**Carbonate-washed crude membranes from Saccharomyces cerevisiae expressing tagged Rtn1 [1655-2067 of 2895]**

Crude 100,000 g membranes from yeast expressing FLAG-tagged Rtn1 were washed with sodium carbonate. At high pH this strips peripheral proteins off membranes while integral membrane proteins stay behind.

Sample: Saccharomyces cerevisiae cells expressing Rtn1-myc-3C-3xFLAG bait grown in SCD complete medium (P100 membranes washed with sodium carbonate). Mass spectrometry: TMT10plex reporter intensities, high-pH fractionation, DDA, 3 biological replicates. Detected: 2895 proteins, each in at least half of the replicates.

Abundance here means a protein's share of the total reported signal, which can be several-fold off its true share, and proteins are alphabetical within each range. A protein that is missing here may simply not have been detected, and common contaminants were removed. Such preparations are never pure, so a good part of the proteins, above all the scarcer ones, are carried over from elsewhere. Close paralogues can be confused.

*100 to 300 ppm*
gene	description	usual location
AIM29	Altered inheritance rate of mitochondria protein 29	cytoplasm
ASI2	Protein ASI2	nucleus
ASI3	Probable ERAD-associated E3 ubiquitin-protein ligase ASI1	nucleus
ATG42	Vacuolar serine-type carboxypeptidase ATG42	vacuole
AXL2	Axial budding pattern protein 2	cell membrane
BBP1	Spindle pole component BBP1	cytoplasm and cytoskeleton
BSD2	Metal homeostatis protein BSD2	endoplasmic reticulum and vacuole
BUD9	Bud site selection protein 9	cell membrane and bud neck
BUL2	Ubiquitin ligase-binding protein BUL2	cytoplasm
CFT2	Cleavage factor two protein 2	nucleus
CHS5	Chitin biosynthesis protein CHS5	Golgi
DOT6	Transcriptional regulatory protein DOT6	nucleus
DPH2	2-(3-amino-3-carboxypropyl)histidine synthase subunit 2	cytoplasm
DUS3	tRNA-dihydrouridine(47) synthase [NAD(P)(+)]	cytoplasm and nucleus
FPR3	Peptidyl-prolyl cis-trans isomerase	nucleus and nucleolus
FRE6	Ferric reductase transmembrane component 6	vacuole
GCD1	Translation initiation factor eIF2B subunit gamma	cytoplasm and cytosol
GCV2	Glycine dehydrogenase (decarboxylating), mitochondrial	mitochondrion
GDH2	NAD-specific glutamate dehydrogenase	
GIP4	GLC7-interacting protein 4	cytoplasm
GLO1	Glyoxalase I	
GMH1	Protein GMH1	Golgi and endoplasmic reticulum
GYP7	GTPase-activating protein GYP7	cytoplasm
HIR3	Histone transcription regulator 3	nucleus and chromosome
IKS1	Probable serine/threonine-protein kinase IKS1	
ITR2	Myo-inositol transporter 2	cell membrane
KEL2	Kelch repeat-containing protein 2	
KOG1	Target of rapamycin complex 1 subunit KOG1	cell membrane and vacuole
LAS17	Proline-rich protein LAS17	
MCM2	DNA replication licensing factor MCM2	nucleus
MET7	Folylpolyglutamate synthase	mitochondrion and cytoplasm
MRC1	Mediator of replication checkpoint protein 1	nucleus
MSB1	Morphogenesis-related protein MSB1	
MSS4	Phosphatidylinositol 4-phosphate 5-kinase MSS4	cell membrane
NGL2	RNA exonuclease NGL2	cytoplasm and nucleus
NIT3	Omega-amidase NIT3	
NMT1	Glycylpeptide N-tetradecanoyltransferase	cytoplasm
PDR17	Phosphatidylinositol transfer protein PDR17	cytoplasm and microsome
PET8	Putative mitochondrial carrier protein PET8	mitochondrion
PGC1	Phosphatidylglycerol phospholipase C	mitochondrion and lipid droplet
PHM7	Phosphate metabolism protein 7	cell membrane
PLB2	Lysophospholipase 2	secreted and cell wall
PMA2	Plasma membrane ATPase 2	cell membrane
PRK1	Actin-regulating kinase PRK1	cytoplasm and cytoskeleton
PRP8	Pre-mRNA-splicing factor 8	nucleus
PRS1	Ribose-phosphate pyrophosphokinase 1	cytoplasm
PTC5	[Pyruvate dehydrogenase [acetyl-transferring]]-phosphatase 1, mitochondrial	mitochondrion
RBS1	RNA-binding suppressor of PAS kinase protein 1	cytoplasm
RET1	DNA-directed RNA polymerase III subunit RPC2	nucleus
RPL33A	Large ribosomal subunit protein eL33A	cytoplasm
RSC2	Chromatin structure-remodeling complex subunit RSC2	nucleus
RSM18	Small ribosomal subunit protein bS18m	mitochondrion
RUB1	NEDD8-like protein RUB1	
SAK1	SNF1-activating kinase 1	cytoplasm
SAN1	Protein SAN1	
SCO1	Protein SCO1, mitochondrial	mitochondrion
SKN1	Beta-glucan synthesis-associated protein SKN1	membrane
SOG2	Leucine-rich repeat-containing protein SOG2	cytoplasm
SPP41	Protein SPP41	nucleus
STE12	Protein STE12	nucleus
TAP42	Type 2A phosphatase-associated protein 42	
TAT2	Tryptophan permease	membrane
TIM22	Mitochondrial import inner membrane translocase subunit TIM22	mitochondrion
TPO2	Polyamine transporter 2	cell membrane
TRM3	tRNA (guanosine(18)-2'-O)-methyltransferase	cytoplasm
TRM44	tRNA (uracil-O(2)-)-methyltransferase	cytoplasm
TRM732	tRNA (32-2'-O)-methyltransferase regulator TRM732	cytoplasm
TRS85	Trafficking protein particle complex III-specific subunit 85	preautophagosomal structure
UTP8	U3 small nucleolar RNA-associated protein 8	nucleus and nucleolus
VAM3	Syntaxin VAM3	vacuole
VIR1	Protein virilizer	cytoplasm and nucleus
VMA9	V-type proton ATPase subunit e	vacuole
WHI3	Protein WHI3	
YLR326W	Uncharacterized membrane protein YLR326W	membrane
YMR155W	Uncharacterized membrane protein YMR155W	membrane
YPR172W	Pyridoxamine 5'-phosphate oxidase homolog	cytoplasm and nucleus

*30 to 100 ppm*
symbol	description	usual location
ACL4	Assembly chaperone of RPL4	cytoplasm and nucleus
ACP1	Acyl carrier protein, mitochondrial	mitochondrion
AFG1	Protein AFG1	
AIM36	Altered inheritance of mitochondria protein 36, mitochondrial	mitochondrion
AIM44	Altered inheritance of mitochondria protein 44	bud neck
AIM45	Probable electron transfer flavoprotein subunit alpha, mitochondrial	mitochondrion
AIM46	Altered inheritance of mitochondria protein 46, mitochondrial	mitochondrion
AIR1	Protein AIR1	cytoplasm and nucleus
AKR2	Probable palmitoyltransferase AKR2	membrane
ALF1	Tubulin-specific chaperone B	cytoplasm and cytoskeleton
ALG7	UDP-N-acetylglucosamine--dolichyl-phosphate N-acetylglucosaminephosphotransferase	endoplasmic reticulum
ALK1	Serine/threonine-protein kinase Haspin homolog ALK1	
ALT2	Inactive alanine aminotransferase	cytoplasm and nucleus
ALY2	Arrestin-related trafficking adapter 3	cytoplasm
ANT1	Peroxisomal adenine nucleotide transporter 1	peroxisome
APC1	Anaphase-promoting complex subunit 1	nucleus and cytoplasm
APJ1	J domain-containing protein APJ1	cytoplasm and nucleus
APS3	AP-3 complex subunit sigma	Golgi and cytoplasmic vesicle membrane
AQR1	Probable transporter AQR1	membrane
ARC35	Actin-related protein 2/3 complex subunit 2	cytoplasm and cytoskeleton
ARD1	N-terminal acetyltransferase A complex catalytic subunit ARD1	cytoplasm
ARP9	Actin-like protein ARP9	nucleus
ASK10	Activator of SKN7 protein 10	cytoplasm
AST1	Protein AST1	cell membrane and membrane raft
ATF1	Alcohol O-acetyltransferase 1	lipid droplet and endoplasmic reticulum
ATF2	Alcohol O-acetyltransferase 2	lipid droplet and endoplasmic reticulum
ATG15	Putative lipase ATG15	endosome and multivesicular body membrane
ATG2	Autophagy-related protein 2	preautophagosomal structure membrane and endoplasmic reticulum
ATG8	Autophagy-related protein 8	cytoplasmic vesicle and cvt vesicle membrane
ATH1	Periplasmic acid trehalase ATH1	membrane and vacuole
ATP10	Mitochondrial ATPase complex subunit ATP10	mitochondrion
ATP23	Mitochondrial inner membrane protease ATP23	mitochondrion
ATX1	Copper chaperone ATX1	cytoplasm
AVT4	Vacuolar amino acid transporter 4	vacuole
BCH2	Protein BCH2	Golgi
BET3	Trafficking protein particle complex subunit BET3	Golgi and endoplasmic reticulum
BIK1	Nuclear fusion protein BIK1	cytoplasm and cytoskeleton
BMT5	25S rRNA (uridine(2634)-N(3))-methyltransferase	nucleus and nucleolus
BMT6	25S rRNA (uridine(2843)-N(3))-methyltransferase	cytoplasm and nucleus
BRN1	Condensin complex subunit 2	nucleus and cytoplasm
BRR6	Nucleus export protein BRR6	nucleus
BSP1	F-actin capping regulator BSP1	cytoplasm and cytoskeleton
BUD23	18S rRNA (guanine(1575)-N(7))-methyltransferase	cytoplasm and nucleus
CAB3	Coenzyme A biosynthesis protein 3	cytoplasm
CAF120	CCR4-NOT transcriptional complex subunit CAF120	cytoplasm and nucleus
CCE1	Cruciform cutting endonuclease 1, mitochondrial	mitochondrion
CDC23	Anaphase-promoting complex subunit CDC23	nucleus and chromosome
CDC7	Cell division control protein 7	
CIN2	Tubulin-specific chaperone C	cytoplasm and cytoskeleton
CKB1	Casein kinase II subunit beta	
CKB2	Casein kinase II subunit beta'	
CMS1	Protein CMS1	nucleus
COB	Cytochrome b	mitochondrion
COG5	Conserved oligomeric Golgi complex subunit 5	Golgi
COG7	Conserved oligomeric Golgi complex subunit 7	Golgi
COQ3	Ubiquinone biosynthesis O-methyltransferase, mitochondrial	mitochondrion
COQ5	2-methoxy-6-polyprenyl-1,4-benzoquinol methylase, mitochondrial	mitochondrion
COX4	Cytochrome c oxidase subunit 4, mitochondrial	mitochondrion
CPR4	Peptidyl-prolyl cis-trans isomerase CPR4	membrane
CSF1	Protein CSF1	cell membrane and endoplasmic reticulum
CTK2	CTD kinase subunit beta	nucleus and nucleolus
CUZ1	CDC48-associated ubiquitin-like/zinc finger protein 1	cytoplasm and nucleus
CWC22	Pre-mRNA-splicing factor CWC22	cytoplasm and nucleus
CWC27	Peptidyl-prolyl isomerase CWC27	cytoplasm and nucleus
CYC2	Cytochrome c mitochondrial import factor CYC2	mitochondrion
CYK3	Cytokinesis protein 3	cytoplasm and bud neck
CYM1	Presequence protease, mitochondrial	mitochondrion
DBP8	ATP-dependent RNA helicase DBP8	nucleus and nucleolus
DCP1	mRNA-decapping enzyme subunit 1	cytoplasm and p-body
DCS2	Inactive diphosphatase DCS2	cytoplasm and perinuclear region
DEG1	tRNA pseudouridine(38/39) synthase	nucleus
DGR2	2-deoxy-glucose resistant protein 2	
DMA1	E3 ubiquitin-protein ligase DMA1	cytoplasm
DUF1	DUB-associated factor 1	cytoplasm
DUG2	Probable di- and tripeptidase DUG2	cytoplasm and nucleus
ECM2	Pre-mRNA-splicing factor SLT11	nucleus
ECM5	Protein ECM5	nucleus
ECM7	Protein ECM7	membrane
EFM1	Protein-lysine N-methyltransferase EFM1	cytoplasm
ELF1	Transcription elongation factor 1	nucleus
ENT5	Epsin-5	cytoplasm and endosome membrane
ENV9	Probable oxidoreductase ENV9	lipid droplet and membrane
ERG24	Delta(14)-sterol reductase ERG24	membrane
ESBP6	Uncharacterized transporter ESBP6	endoplasmic reticulum
EUG1	Protein disulfide-isomerase EUG1	endoplasmic reticulum
FAL1	ATP-dependent RNA helicase FAL1	nucleus and nucleolus
FAP7	Adenylate kinase isoenzyme 6 homolog FAP7	cytoplasm and nucleus
FAR11	Factor arrest protein 11	
FCF2	rRNA-processing protein FCF2	nucleus and nucleolus
FET4	Low-affinity Fe(2+) transport protein	membrane
FEX1	Fluoride export protein 1	cell membrane
FMN1	Riboflavin kinase	microsome and mitochondrion
FMP32	Protein FMP32, mitochondrial	mitochondrion and membrane
FMP45	SUR7 family protein FMP45	cell membrane
FMP46	Putative redox protein FMP46, mitochondrial	mitochondrion
FOB1	DNA replication fork-blocking protein FOB1	nucleus and nucleolus
FOL2	GTP cyclohydrolase 1	
FPS1	Glycerol uptake/efflux facilitator protein	membrane
FTH1	Iron transporter FTH1	vacuole
FYV7	rRNA-processing protein FYV7	nucleus and nucleolus
GCN3	Translation initiation factor eIF2B subunit alpha	cytoplasm and cytosol
GEP7	Genetic interactor of prohibitin 7, mitochondrial	mitochondrion
GIC2	GTPase-interacting component 2	bud neck and bud tip
GPC1	Glycerophosphocholine acyltransferase 1	membrane
GPI8	GPI-anchor transamidase	endoplasmic reticulum
GRH1	GRASP65 homolog protein 1	cytoplasm and Golgi
GRR1	SCF E3 ubiquitin ligase complex F-box protein GRR1	membrane
GSH1	Glutamate--cysteine ligase	
GTR1	GTP-binding protein GTR1	vacuole
GWT1	GPI-anchored wall transfer protein 1	endoplasmic reticulum
HBT1	Protein HBT1	cytoplasm
HCS1	DNA polymerase alpha-associated DNA helicase A	cytoplasm and nucleus
HDA3	HDA1 complex subunit 3	nucleus
HEM25	Mitochondrial glycine transporter	mitochondrion
HIR2	Protein HIR2	nucleus and chromosome
HMX1	Heme-binding protein HMX1	endoplasmic reticulum
HNM1	Choline transporter	membrane
HOS4	Protein HOS4	
HOT13	Helper of Tim protein 13	mitochondrion
HRQ1	ATP-dependent helicase HRQ1	nucleus
HXT2	High-affinity glucose transporter HXT2	membrane
HXT5	Probable glucose transporter HXT5	membrane
ICE2	Protein ICE2	endoplasmic reticulum
IFH1	Protein IFH1	nucleus
ILV6	Acetolactate synthase small subunit, mitochondrial	mitochondrion
IMP2'	Sugar utilization regulatory protein IMP2	
IRC20	Uncharacterized ATP-dependent helicase IRC20	nucleus
IST1	Vacuolar protein sorting-associated protein IST1	cytoplasm and endosome
JIP4	Uncharacterized protein JIP4	
KCH1	Low affinity K(+) transporter 1	vacuole and cell membrane
KHA1	K(+)/H(+) antiporter 1	membrane
KTD1	Protein-toxin resistance protein KTD1	vacuole and Golgi
LAG1	Ceramide synthase LAG1	endoplasmic reticulum
LCL2	Long chronological lifespan protein 2	
LGE1	Transcriptional regulatory protein LGE1	nucleus
LOC1	60S ribosomal subunit assembly/export protein LOC1	nucleus and nucleolus
LOS1	Exportin-T	nucleus and cytoplasm
LPP1	Lipid phosphate phosphatase 1	Golgi
LRG1	Rho-GTPase-activating protein LRG1	cytoplasm and bud
LSB6	Phosphatidylinositol 4-kinase LSB6	cell membrane and vacuole
LYS21	Homocitrate synthase, mitochondrial	mitochondrion
MAD1	Spindle assembly checkpoint component MAD1	nucleus
MAG1	DNA-3-methyladenine glycosylase	nucleus
MBP1	Transcription factor MBP1	nucleus
MDV1	Mitochondrial division protein 1	mitochondrion
MED1	Mediator of RNA polymerase II transcription subunit 1	nucleus
MGL2	Monoacylglycerol lipase	
MGM101	Mitochondrial genome maintenance protein MGM101	mitochondrion
MGR3	Mitochondrial inner membrane i-AAA protease supercomplex subunit MGR3	mitochondrion
MHR1	Large ribosomal subunit protein mL67	nucleus and mitochondrion
MID2	Cell wall integrity sensor MID2	cell membrane
MIM1	Mitochondrial import protein 1	mitochondrion
MMS1	E3 ubiquitin-protein ligase linker protein MMS1	nucleus
MMT1	Mitochondrial metal transporter 1	mitochondrion
MMT2	Mitochondrial metal transporter 2	mitochondrion
MNL1	ER degradation-enhancing alpha-mannosidase-like protein 1	endoplasmic reticulum
MOB1	DBF2 kinase activator protein MOB1	cytoplasm and nucleus
MPH1	ATP-dependent DNA helicase MPH1	nucleus
MRH4	ATP-dependent RNA helicase MRH4, mitochondrial	mitochondrion
MRP4	Small ribosomal subunit protein uS2m	mitochondrion
MRPL16	Large ribosomal subunit protein uL16m	mitochondrion
MRPL3	Large ribosomal subunit protein mL44	mitochondrion
MRPL35	Large ribosomal subunit protein mL38	mitochondrion
MRPL40	Large ribosomal subunit protein uL24m	mitochondrion
MRPL9	Large ribosomal subunit protein uL3m	mitochondrion
MRPS8	Small ribosomal subunit protein uS8m	mitochondrion
MRX12	MIOREX complex component 12	mitochondrion
MRX9	MIOREX complex component 9	mitochondrion
MSB3	GTPase-activating protein GYP3	cytoplasm and bud
MSF1	Phenylalanine--tRNA ligase, mitochondrial	mitochondrion
MSH3	DNA mismatch repair protein MSH3	nucleus
MSN5	Protein MSN5	
MSP1	Outer mitochondrial transmembrane helix translocase	mitochondrion and peroxisome
MSS11	Transcription activator MSS11	cytoplasm and nucleus
MTC5	Maintenance of telomere capping protein 5	vacuole
NAM7	ATP-dependent helicase NAM7	cytoplasm
NDC80	Kinetochore protein NDC80	nucleus and chromosome
NEM1	Nuclear envelope morphology protein 1	endoplasmic reticulum and nucleus
NFS1	Cysteine desulfurase, mitochondrial	mitochondrion
NOC4	Nucleolar complex protein 4	nucleus and nucleolus
NPR2	Nitrogen permease regulator 2	vacuole
NRP1	Putative RNA-binding protein involved in heterochromatin assembly	chromosome and nucleus
NTH2	Probable trehalase	
NUP100	Nucleoporin NUP100/NSP100	nucleus and nuclear pore complex
NUP120	Nucleoporin NUP120	nucleus and nuclear pore complex
OCT1	Mitochondrial intermediate peptidase	mitochondrion
ORC2	Origin recognition complex subunit 2	nucleus
ORC6	Origin recognition complex subunit 6	nucleus
OST6	Dolichyl-diphosphooligosaccharide--protein glycosyltransferase subunit OST6	endoplasmic reticulum
PCF11	Protein PCF11	nucleus
PCL6	PHO85 cyclin-6	cytoplasm and nucleus
PCP1	Rhomboid protein 1, mitochondrial	mitochondrion
PEX1	Peroxisomal ATPase PEX1	cytoplasm and cytosol
PEX17	Peroxisomal membrane protein PEX17	peroxisome
PHO86	Inorganic phosphate transporter PHO86	membrane
PIB2	Glutamine sensor PIB2	vacuole
PIK1	Phosphatidylinositol 4-kinase PIK1	nucleus and Golgi
PRO1	Glutamate 5-kinase	cytoplasm
PRP11	Pre-mRNA-splicing factor PRP11	nucleus
PRP19	Pre-mRNA-processing factor 19	nucleus
PRP21	Pre-mRNA-splicing factor PRP21	nucleus
PRP42	U1 small nuclear ribonucleoprotein component PRP42	nucleus
PSY2	Serine/threonine-protein phosphatase 4 regulatory subunit 3	nucleus
PSY4	Serine/threonine-protein phosphatase 4 regulatory subunit 2	nucleus
QDR2	Quinidine resistance protein 2	cell membrane
RAD3	General transcription and DNA repair factor IIH helicase subunit XPD/RAD3	nucleus
RAD53	Serine/threonine-protein kinase RAD53	nucleus
RAV2	Regulator of V-ATPase in vacuolar membrane protein 2	cytoplasm and early endosome membrane
RCN2	Regulator of calcineurin 2	cytoplasm
RCR1	Protein RCR1	endoplasmic reticulum
RFC4	Replication factor C subunit 4	nucleus
RGD3	Rho-GTPase-activating protein RGD3	cytoplasmic vesicle membrane and cell membrane
RHO4	GTP-binding protein RHO4	cell membrane
RIB1	GTP cyclohydrolase-2	
RNA14	mRNA 3'-end-processing protein RNA14	nucleus and cytoplasm
RNH1	Ribonuclease H	
RNT1	Ribonuclease 3	
RNY1	Ribonuclease T2-like	vacuole and cytoplasm
RPB11	DNA-directed RNA polymerase II subunit RPB11	nucleus
RPC34	DNA-directed RNA polymerase III subunit RPC6	nucleus
RPS7B	Small ribosomal subunit protein eS7B	cytoplasm and nucleus
RPS9B	Small ribosomal subunit protein uS4B	cytoplasm and nucleus
RRP17	Ribosomal RNA-processing protein 17	nucleus and nucleolus
RSC4	Chromatin structure-remodeling complex subunit RSC4	nucleus
RSE1	Pre-mRNA-splicing factor RSE1	nucleus
RSM22	Ribosome assembly protein RSM22, mitochondrial	mitochondrion
RTT10	tRNA (34-2'-O)-methyltransferase regulator RTT10	cytoplasm and endosome
RTT103	Regulator of Ty1 transposition protein 103	nucleus
SAM35	Sorting assembly machinery 35 kDa subunit	mitochondrion
SAP1	Protein SAP1	
SAP185	SIT4-associating protein SAP185	
SAT4	Serine/threonine-protein kinase HAL4/SAT4	
SBE22	Protein SBE22	cytoplasm and Golgi
SCC2	Sister chromatid cohesion protein 2	nucleus and chromosome
SCD5	Protein SCD5	membrane
SDH4	Succinate dehydrogenase [ubiquinone] cytochrome b small subunit, mitochondrial	mitochondrion
SDS24	Protein SDS24	cytoplasm
SET2	Histone-lysine N-methyltransferase, H3 lysine-36 specific	nucleus and chromosome
SET3	SET domain-containing protein 3	
SET5	Histone-lysine N-methyltransferase SET5	nucleus and chromosome
SHE3	SWI5-dependent HO expression protein 3	endoplasmic reticulum
SHE4	SWI5-dependent HO expression protein 4	cytoplasm
SIL1	Nucleotide exchange factor SIL1	endoplasmic reticulum
SKI8	Antiviral protein SKI8	cytoplasm and nucleus
SLP1	Uncharacterized protein SLP1	endoplasmic reticulum
SLT2	Mitogen-activated protein kinase SLT2/MPK1	
SNF12	Transcription regulatory protein SNF12	nucleus
SNU114	Pre-mRNA-splicing factor SNU114	nucleus
SNX4	Sorting nexin-4	cytoplasm and cytosol
SPC105	Outer kinetochore KNL1 complex subunit SPC105	nucleus and chromosome
SPC42	Spindle pole body component SPC42	nucleus and cytoplasm
SPC97	Spindle pole body component SPC97	nucleus and cytoplasm
SPT8	SAGA complex subunit SPT8	nucleus
SRB4	Mediator of RNA polymerase II transcription subunit 17	nucleus
SRP14	Signal recognition particle subunit SRP14	cytoplasm and nucleus
SRS2	ATP-dependent DNA helicase SRS2	nucleus
SRY1	L-threo-3-hydroxyaspartate ammonia-lyase	
SSH4	Protein SSH4	vacuole and endosome membrane
SSN3	Meiotic mRNA stability protein kinase SSN3	nucleus
STB6	Protein STB6	
STE5	Protein STE5	cytoplasm
STE7	Serine/threonine-protein kinase STE7	
STP1	Transcription factor STP1	cell membrane and nucleus
STR3	Cystathionine beta-lyase	cytoplasm and nucleus
SUI1	Eukaryotic translation initiation factor eIF-1	
SUL2	Sulfate permease 2	membrane
SWA2	Auxilin-like clathrin uncoating factor SWA2	cytoplasm and endoplasmic reticulum
SWC4	SWR1-complex protein 4	nucleus
SYF1	Pre-mRNA-splicing factor SYF1	nucleus
TAF12	SAGA complex/transcription factor TFIID complex subunit TAF12	nucleus
TAF7	Transcription initiation factor TFIID subunit 7	nucleus
TAZ1	Tafazzin	mitochondrion
TDA5	Uncharacterized oxidoreductase TDA5	mitochondrion
TEL2	Telomere length regulation protein TEL2	nucleus and chromosome
TFC1	Transcription factor tau 95 kDa subunit	nucleus
TFC3	Transcription factor tau 138 kDa subunit	nucleus and mitochondrion
TGL5	Triacylglycerol lipase 5	lipid droplet
TIM23	Mitochondrial import inner membrane translocase subunit TIM23	mitochondrion
TMA20	Translation machinery-associated protein 20	cytoplasm
TOF1	Topoisomerase 1-associated factor 1	nucleus
TPK1	cAMP-dependent protein kinase type 1	cytoplasm and nucleus
TVP18	Golgi apparatus membrane protein TVP18	Golgi
TYR1	Prephenate dehydrogenase [NADP(+)]	
UBP15	Ubiquitin carboxyl-terminal hydrolase 15	cytoplasm and cytosol
UBR1	E3 ubiquitin-protein ligase UBR1	
UFD4	Ubiquitin fusion degradation protein 4	
UME6	Transcriptional regulatory protein UME6	nucleus
URE2	Transcriptional regulator URE2	cytoplasm
UTR1	NAD(+) kinase	
VAM7	Vacuolar morphogenesis protein 7	vacuole
VHS2	Protein VHS2	cytoplasm
VID30	GID complex subunit 1	nucleus and cytoplasm
VPS41	Vacuolar protein sorting-associated protein 41	vacuole
VPS52	Vacuolar protein sorting-associated protein 52	Golgi and endosome membrane
VPS70	Vacuolar protein sorting-associated protein 70	membrane
VPS74	Vacuolar protein sorting-associated protein 74	Golgi
VTA1	Vacuolar protein sorting-associated protein VTA1	cytoplasm and endosome membrane
YAP1801	Clathrin coat assembly protein AP180A	bud and bud neck
YAP1802	Clathrin coat assembly protein AP180B	bud and bud neck
YBR220C	Uncharacterized membrane protein YBR220C	membrane
YBR238C	RNA-binding protein RMD9-like, mitochondrial	mitochondrion
YCG1	Condensin complex subunit 3	nucleus and cytoplasm
YCR061W	Uncharacterized membrane protein YCR061W	membrane
YCR087C-A	UPF0743 protein YCR087C-A	nucleus and nucleolus
YDR248C	Probable gluconokinase	cytoplasm
YDR381C-A	Uncharacterized mitochondrial outer membrane protein YDR381C-A	mitochondrion
YFH7	ATP-dependent kinase YFH7	
YHL008C	Uncharacterized transporter YHL008C	membrane
YHL017W	Uncharacterized membrane protein YHL071W	Golgi
YHR097C	Uncharacterized protein YHR097C	cytoplasm and nucleus
YHR127W	Uncharacterized protein YHR127W	
YJR015W	Uncharacterized endoplasmic reticulum membrane protein YJR015W	endoplasmic reticulum
YLL032C	KH domain-containing protein YLL032C	cytoplasm
YLR278C	Uncharacterized transcriptional regulatory protein YLR278C	nucleus
YML119W	Uncharacterized protein YML119W	
YMR124W	Uncharacterized protein YMR124W	
YMR265C	Uncharacterized protein YMR265C	
YNL050C	Uncharacterized protein YNL050C	
YNL095C	Uncharacterized transporter YNL095C	membrane
YOR020W-A	Uncharacterized protein YOR020W-A	mitochondrion
YOR097C	Uncharacterized protein YOR097C	membrane
YOR296W	Uncharacterized protein YOR296W	cytoplasm
YOS9	Protein OS-9 homolog	endoplasmic reticulum
YPL245W	Uncharacterized protein YPL245W	cytoplasm and nucleus
YPL247C	WD repeat-containing protein YPL247C	cytoplasm and nucleus
YPQ2	Vacuolar arginine/histidine antiporter YPQ2	vacuole
YPR003C	Putative sulfate transporter YPR003C	endoplasmic reticulum
YPR063C	Uncharacterized protein YPR063C	endoplasmic reticulum
YPR071W	Uncharacterized membrane protein YPR071W	endoplasmic reticulum
YPR089W	Dilute domain-containing protein YPR089W	Golgi
YPR098C	Uncharacterized mitochondrial outer membrane protein YPR098C	mitochondrion
YPT11	GTP-binding protein YPT11	endoplasmic reticulum and bud tip
YRB30	Ran-specific GTPase-activating protein 30	cytoplasm and nucleus
YVH1	Tyrosine-protein phosphatase YVH1	
ZDS1	Protein ZDS1	cytoplasm
ZNG1	Zinc-regulated GTPase metalloprotein activator 1	
ZRC1	Vacuolar zinc transporter ZRC1	vacuole